cdc40, Pre-mRNA-processing factor 17 in Danio rerio

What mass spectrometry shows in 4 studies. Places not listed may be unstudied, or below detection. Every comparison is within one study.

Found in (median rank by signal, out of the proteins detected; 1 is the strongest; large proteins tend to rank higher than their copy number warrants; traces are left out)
  larva; #2600 of 6000 (1 study)
  liver; #2900 of 5200 (1 study)
  larval trunk; #4000 of 6800 (1 study)
  PAC2 cells; #3900 of 6400 (1 study)